# Mus musculus Hk1 Hexokinase-1 (entries 1 to 282 of 564)

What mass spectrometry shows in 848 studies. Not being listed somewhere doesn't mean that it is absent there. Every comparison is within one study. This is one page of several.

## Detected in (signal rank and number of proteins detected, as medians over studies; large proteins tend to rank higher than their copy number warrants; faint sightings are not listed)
• sperm — #6 of 4200 (3 studies, 6 to 16)
• prefrontal cortex — #24 of 5600 (4 studies, 18 to 63)
• thalamus — #38 of 5200 (2 studies, 21 to 56)
• cerebral cortex — #44 of 4400 (16 studies, middle half 35 to 97)
• hippocampus — #47 of 4000 (46 studies, middle half 30 to 96)
• mixed forebrain culture — #44 of 3300 (1 study)
• ventral tegmental area — #46 of 3200 (1 study)
• peritoneal mast cells — #58 of 4700 (1 study)
• brain — #58 of 4400 (46 studies, middle half 36 to 130)
• cortical astrocytes — #77 of 6500 (1 study)
• olfactory bulb — #59 of 3600 (3 studies, 52 to 65)
• striatum — #71 of 4700 (11 studies, middle half 60 to 130)
• cultured hippocampal neurons — #70 of 4400 (1 study)
• nucleus accumbens — #46 of 1700 (4 studies, 30 to 300)
• neural retina — #92 of 6200 (2 studies, 54 to 130)
• hippocampal neurons — #100 of 7300 (2 studies, 95 to 110)
• motor cortex — #55 of 2100 (1 study)
• hippocampal slice culture — #52 of 1800 (1 study)
• dentate gyrus — #76 of 3800 (2 studies, 66 to 87)
• forebrain — #90 of 4700 (2 studies, 41 to 140)
• cortical cultures — #93 of 4200 (1 study)
• medial forebrain bundle — #56 of 1500 (1 study)
• caudate putamen — #56 of 1500 (1 study)
• cortical cultures (Mus musculus with Human alphaherpesvirus 1) — #96 of 4100 (1 study)
• lymph node T cells — #130 of 7000 (1 study)
• medial prefrontal cortex — #76 of 2400 (1 study)
• ventral mesencephalon — #61 of 1500 (1 study)
• retina — #88 of 3000 (16 studies, middle half 60 to 190)
• corpus callosum — #120 of 5100 (2 studies, 35 to 200)
• cortex — #84 of 2500 (5 studies, 20 to 260)
• alveolar type 2 cells — #110 of 3700 (1 study)
• colon epithelium (Mus musculus with Citrobacter rodentium) — #150 of 6300 (1 study)
• blood basophils — #110 of 3700 (1 study)
• gastric epithelial cells — #120 of 4400 (1 study)
• cortico-hippocampal neurons — #120 of 3800 (1 study)
• pulmonary artery smooth muscle cells — #88 of 2200 (1 study)
• spinal cord stem cell cultures — #130 of 4900 (1 study)
• hypothalamus — #110 of 3600 (10 studies, middle half 64 to 140)
• naive CD4+ T cells — #110 of 3500 (4 studies, 84 to 350)
• spinal cord — #110 of 3300 (6 studies, 54 to 450)
• Th17 cells — #130 of 4600 (2 studies, 37 to 230)
• ML-1 cells — #170 of 7000 (1 study)
• activated CD4+ T cells — #140 of 4600 (2 studies, 130 to 150)
• frontal cortex — #140 of 4200 (3 studies, 51 to 170)
• hippocampal CA pyramidal cell layer — #130 of 3800 (1 study)
• right atrium — #150 of 5500 (2 studies, 110 to 200)
• distal colon — #160 of 6000 (1 study)
• left atrium — #150 of 5300 (2 studies, 100 to 200)
• Purkinje cells — #110 of 2600 (1 study)
• mesangial cells — #130 of 3500 (1 study)
• lung tumor — #170 of 5000 (2 studies, 99 to 230)
• brain endothelial cells — #130 of 3100 (7 studies, 33 to 260)
• LLC cells — #180 of 5500 (1 study)
• trachea — #87 of 1300 (1 study)
• proximal colon — #190 of 5900 (1 study)
• cortical neurons (Mus musculus with West Nile virus) — #170 of 4800 (1 study)
• activated splenocytes — #180 of 5000 (1 study)
• cortical neurons — #180 of 4900 (9 studies, middle half 140 to 340)
• primary neurons — #180 of 5000 (2 studies, 130 to 240)
• suprachiasmatic nucleus — #100 of 1500 (1 study)
• brainstem — #180 of 5000 (2 studies, 160 to 200)
• cerebellum — #150 of 3400 (13 studies, middle half 81 to 180)
• skin fibroblasts — #190 of 5400 (1 study)
• submandibular gland — #160 of 3900 (1 study)
• glomeruli — #270 of 9700 (1 study)
• glomerular endothelial cells — #180 of 4000 (1 study)
• embryonic heart ventricle — #62 of 500 (1 study)
• iKras PDAC cells — #200 of 5100 (1 study)
• forebrain excitatory neurons — #190 of 4700 (1 study)
• dorsal root ganglion — #250 of 7900 (3 studies, 65 to 300)
• liver endothelial cells — #180 of 4100 (1 study)
• dentate gyrus granule cell layer — #180 of 3700 (1 study)
• γδT17 cells — #230 of 6100 (1 study)
• colon epithelial cells — #210 of 4700 (5 studies, 150 to 800)
• heart infarct border zone — #170 of 2900 (1 study)
• dendritic cells — #76 of 560 (1 study)
• hippocampal graft (Homo sapiens with Mus musculus) — #280 of 7600 (1 study)
• bEnd.3 cells — #250 of 5300 (2 studies, 110 to 380)
• Th2 cells — #290 of 7200 (2 studies, 200 to 380)
• B16 cells — #260 of 5600 (1 study)
• cytotoxic T cells — #280 of 6600 (5 studies, 220 to 410)
• lymph node fibroblastic reticular cells — #190 of 2800 (1 study)
• circle of Willis — #230 of 4000 (1 study)
• lung fibroblasts — #310 of 7100 (1 study)
• peritoneal exudate cells — #260 of 4700 (1 study)
• testis — #270 of 5200 (9 studies, middle half 220 to 670)
• brain interstitial fluid — #86 of 510 (1 study)
• kidney glomerulus — #360 of 8800 (1 study)
• cerebral microvessels — #180 of 2300 (1 study)
• N9 microglia — #310 of 6300 (1 study)
• hepatoma cells — #370 of 8600 (1 study)
• TtT/GF cells — #180 of 2000 (1 study)
• type II pneumocytes — #160 of 1600 (1 study)
• heart left ventricle — #210 of 2500 (8 studies, middle half 120 to 230)
• right ventricle — #290 of 4800 (4 studies, 170 to 360)
• sublingual gland — #260 of 3900 (1 study)
• spinal cord neural stem cells — #320 of 5400 (1 study)
• left ventricle — #300 of 4700 (6 studies, 160 to 370)
• colon (Mus musculus with Citrobacter rodentium) — #300 of 4700 (1 study)
• C2C12 cells — #350 of 6100 (2 studies, 340 to 350)
• back skin dermis — #190 of 1900 (1 study)
• ear dermis — #200 of 2000 (1 study)
• natural killer cells — #310 of 4600 (1 study)
• liver sinusoidal endothelial cells — #370 of 6500 (1 study)
• CD4+ T cells — #360 of 6100 (9 studies, middle half 300 to 500)
• B16-F10 cells — #410 of 7400 (1 study)
• colon — #280 of 3400 (11 studies, middle half 270 to 300)
• bone marrow-derived dendritic cells (Mus musculus with Murine coronavirus) — #240 of 2600 (1 study)
• heart — #280 of 3300 (38 studies, middle half 180 to 390)
• stomach — #420 of 7700 (3 studies, 290 to 480)
• fibroblasts — #390 of 6400 (2 studies, 160 to 610)
• large intestine — #420 of 7300 (1 study)
• cardiomyocytes — #200 of 1600 (4 studies, 170 to 260)
• pericytes — #350 of 5000 (1 study)
• middle cerebral artery — #160 of 1100 (1 study)
• kidney — #340 of 4600 (27 studies, middle half 210 to 460)
• kidney tubules — #390 of 6100 (2 studies, 310 to 480)
• preMegE bone marrow progenitors — #330 of 4200 (1 study)
• lung neutrophils — #330 of 4000 (2 studies, 260 to 410)
• Neuro-2a cells — #380 of 5200 (4 studies, 320 to 840)
• bone marrow neutrophils — #340 of 4000 (3 studies, 250 to 840)
• MH22a cells — #420 of 6300 (1 study)
• midbrain — #380 of 5100 (1 study)
• LM3 cells — #410 of 5800 (1 study)
• Y1 cells — #310 of 3400 (1 study)
• mast cells — #440 of 6600 (1 study)
• hematopoietic stem cells — #210 of 1500 (3 studies, 110 to 500)
• NSC-34 cells — #430 of 6300 (1 study)
• T cells — #390 of 5100 (4 studies, 230 to 470)
• synovial fluid cells — #320 of 3100 (1 study)
• T-cell blasts — #370 of 4100 (1 study)
• kidney (Mus musculus with Mouse kidney parvovirus) — #260 of 2100 (1 study)
• skeletal muscle endothelial cells — #170 of 810 (1 study)
• podocytes — #440 of 5500 (2 studies, 350 to 530)
• neural stem cells — #380 of 4000 (3 studies, 63 to 1500)
• NCU10K cells — #360 of 3600 (1 study)
• primary myoblasts — #430 of 5000 (2 studies)
• lung adenocarcinoma cells — #450 of 5500 (1 study)
• bone marrow-derived macrophages — #360 of 3600 (13 studies, middle half 270 to 550)
• diaphragm — #480 of 6100 (1 study)
• cardiac outflow tract — #480 of 6200 (1 study)
• tenocytes — #480 of 6200 (1 study)
• preosteoclasts — #460 of 5600 (1 study)
• cecum — #410 of 4200 (1 study)
• sciatic nerve — #400 of 3900 (4 studies, 300 to 710)
• E0771 cells — #490 of 6000 (1 study)
• bone marrow inflammatory monocytes — #530 of 6700 (1 study)
• pancreatic cancer cells — #550 of 7100 (1 study)
• dorsal root ganglion macrophages — #280 of 1900 (1 study)
• RAW264.7 cells — #460 of 4900 (5 studies, 300 to 1100)
• KPK cells — #400 of 3700 (1 study)
• monocytic MDSCs — #290 of 1900 (1 study)
• paw skin — #580 of 6900 (2 studies, 480 to 670)
• astrocytes — #580 of 6800 (2 studies, 250 to 900)
• lung endothelial cells — #210 of 900 (1 study)
• preCFU-E bone marrow progenitors — #470 of 4400 (1 study)
• B cells — #550 of 6000 (3 studies, 510 to 570)
• peritoneal macrophages — #580 of 6800 (1 study)
• C2C12 myotubes — #430 of 3700 (4 studies, 320 to 1200)
• NIH-3T3 cells — #480 of 4600 (8 studies, middle half 410 to 900)
• lung — #540 of 5700 (19 studies, middle half 370 to 720)
• intestinal epithelial cells — #610 of 7300 (1 study)
• MPC3 cells — #360 of 2500 (1 study)
• lineage-negative bone marrow cells — #460 of 4000 (1 study)
• small mesenteric artery — #240 of 1100 (1 study)
• naive CD8+ T cells — #510 of 4700 (2 studies, 400 to 610)
• Hoxb8-FL cells — #380 of 2600 (1 study)
• aorta — #440 of 3600 (5 studies, 380 to 890)
• muscle stem cells — #580 of 5900 (2 studies, 430 to 720)
• superior mesenteric artery — #370 of 2400 (1 study)
• spleen B cells — #580 of 5900 (2 studies, 530 to 640)
• osteoclasts — #450 of 3400 (1 study)
• spinal cord macrophages — #710 of 8400 (1 study)
• leukemia stem cells — #600 of 6100 (2 studies, 520 to 690)
• reticulocytes — #350 of 2000 (1 study)
• induced regulatory T cells — #480 of 3800 (1 study)
• embryo head — #680 of 7400 (1 study)
• macrophages — #590 of 5500 (2 studies)
• KP-1 cells — #480 of 3600 (1 study)
• thoracic aorta — #530 of 4400 (2 studies, 470 to 580)
• glomerulus — #520 of 4200 (5 studies, 57 to 1100)
• spleen — #650 of 6300 (12 studies, middle half 580 to 870)
• cecal submucosal edema — #380 of 2100 (1 study)
• J774A.1 cells — #650 of 5900 (1 study)
• CD8+ T cells — #680 of 6500 (15 studies, middle half 440 to 810)
• thymus — #750 of 7800 (3 studies, 280 to 900)
• colon enterocytes — #340 of 1500 (1 study)
• nucleus pulposus — #570 of 4300 (1 study)
• EpH4 cells — #370 of 1800 (1 study)
• kidney medullary cells — #570 of 4200 (1 study)
• inhibitory forebrain neurons — #540 of 3800 (1 study)
• splenic CD4+ T cells — #370 of 1700 (1 study)
• mIMCD-3 cells — #640 of 5100 (2 studies, 540 to 740)
• microglia — #680 of 5600 (10 studies, middle half 460 to 890)
• heart endothelial cells — #260 of 820 (1 study)
• abscess interface (Mus musculus with Staphylococcus aureus) — #430 of 2200 (1 study)
• ovary — #770 of 6900 (2 studies, 510 to 1000)
• blood progenitor cells — #840 of 8300 (1 study)
• small intestine — #720 of 6000 (2 studies, 350 to 1100)
• peripheral nerve — #520 of 2900 (1 study)
• lung tumor-derived cells — #410 of 1800 (1 study)
• immortalized macrophages — #580 of 3400 (2 studies, 540 to 610)
• intestinal crypts — #630 of 4100 (1 study)
• hematopoietic progenitor cells — #800 of 6600 (1 study)
• bone marrow-derived macrophages (Mus musculus with Mycobacterium avium) — #460 of 2100 (1 study)
• bone marrow-derived dendritic cells — #540 of 2900 (2 studies, 260 to 830)
• activated B cells — #890 of 7800 (2 studies, 890 to 900)
• embryonic fibroblasts — #710 of 4800 (26 studies, middle half 580 to 1100)
• bone marrow myeloid cells — #180 of 300 (1 study)
• aortic root — #510 of 2400 (1 study)
• RAW264.7 cells (Mus musculus with Streptococcus suis) — #550 of 2800 (1 study)
• embryonic cerebral cortex — #820 of 6200 (2 studies, 570 to 1100)
• Hoxb8-derived neutrophils — #650 of 3900 (1 study)
• jejunum — #770 of 5400 (3 studies, 390 to 2000)
• colon tuft cells — #310 of 830 (1 study)
• Hoxb8-derived macrophages — #700 of 4300 (1 study)
• cone photoreceptors — #360 of 1100 (1 study)
• back skin — #650 of 3600 (1 study)
• pluripotent stem cells — #920 of 7000 (1 study)
• IMG microglial cells — #980 of 7700 (2 studies, 770 to 1200)
• spermatogonia — #860 of 5900 (2 studies, 850 to 880)
• kidney cortex — #470 of 1800 (1 study)
• skin — #600 of 2600 (4 studies, 380 to 1300)
• Ba/F3 cells — #840 of 4900 (3 studies, 300 to 890)
• saliva — #630 of 2700 (1 study)
• calvaria — #820 of 4600 (1 study)
• cancer-associated fibroblasts — #900 of 5500 (1 study)
• reprogrammed hepatocytes — #750 of 3800 (1 study)
• colon absorptive progenitor cells — #500 of 1600 (1 study)
• AML cells — #920 of 5600 (1 study)
• forearm bone — #980 of 6400 (1 study)
• cultured microglia — #1000 of 7000 (1 study)
• ileum — #770 of 3800 (2 studies, 740 to 800)
• bone marrow — #650 of 2600 (5 studies, 300 to 1000)
• cerebrospinal fluid — #550 of 1900 (4 studies, 280 to 1000)
• bone marrow monocytes — #810 of 4100 (1 study)
• fetal liver HSPCs — #780 of 3800 (1 study)
• kidney abscess (Mus musculus with Staphylococcus aureus) — #580 of 2100 (1 study)
• intestine — #1000 of 6000 (4 studies, 630 to 2500)
• subcutaneous white adipose tissue — #1000 of 6100 (3 studies, 940 to 1600)
• cortical projection neurons — #500 of 1400 (1 study)
• visceral adipose tissue — #1100 of 6300 (2 studies, 640 to 1500)
• MEF cells — #950 of 5100 (1 study)
• aortic arch — #590 of 1900 (2 studies, 460 to 730)
• cornea — #460 of 1100 (1 study)
• forepaw — #810 of 3500 (1 study)
• femur — #1100 of 6200 (1 study)
• muscle satellite cells — #720 of 2700 (1 study)
• pelvis — #1100 of 6100 (1 study)
• colon secretory progenitor cells — #470 of 1100 (1 study)
• adipose tissue — #1200 of 6500 (1 study)
• activated T cells — #690 of 2300 (1 study)
• brown adipose tissue — #910 of 3800 (12 studies, middle half 580 to 1300)
• pancreatic cancer organoids — #1100 of 5100 (1 study)
• neuroblastoma tumor — #1400 of 8200 (2 studies, 1000 to 1700)
• GT1-7 cells — #920 of 3700 (1 study)
• BV-2 cells — #1200 of 6000 (5 studies, 930 to 1800)
• 3T3-L1 adipocytes — #830 of 3000 (1 study)
• MC3T3 cells — #340 of 480 (1 study)
• tendon — #840 of 3000 (2 studies, 620 to 1100)
• marginal zone B cells — #1100 of 4900 (1 study)
• colon crypt stem cells — #620 of 1600 (1 study)
• cardiac endothelial cells — #720 of 2100 (1 study)
• splenic marginal zone B cells — #1100 of 4900 (1 study)
• gastruloids — #1100 of 5000 (1 study)
• colonic mucus — #620 of 1500 (1 study)
• gonadal adipose tissue — #1300 of 6400 (1 study)
• rod photoreceptors — #520 of 1100 (1 study)
• CLU177 cells — #1000 of 4100 (1 study)
• spermatocytes — #1300 of 7000 (1 study)
• intestinal smooth muscle — #500 of 960 (1 study)
• cortical GFP-negative cells — #1000 of 3900 (2 studies, 920 to 1100)
• mammary tumor cells — #860 of 2800 (2 studies, 600 to 1100)
• subcutaneous adipose tissue — #1300 of 6200 (2 studies, 1200 to 1400)
• Hoxb8 progenitor cells — #1200 of 4800 (1 study)
• gonadal white adipocytes — #1500 of 7600 (1 study)
• AML12 cells — #1100 of 3900 (2 studies, 720 to 1500)
• calvarial osteoblasts — #1200 of 4800 (1 study)
• bone marrow pro/pre-B cells — #1200 of 4200 (1 study)
• alveolar macrophages — #1200 of 4000 (1 study)
• blood myeloid cells — #1400 of 6000 (1 study)
• round spermatids — #1500 of 6100 (2 studies, 1200 to 1800)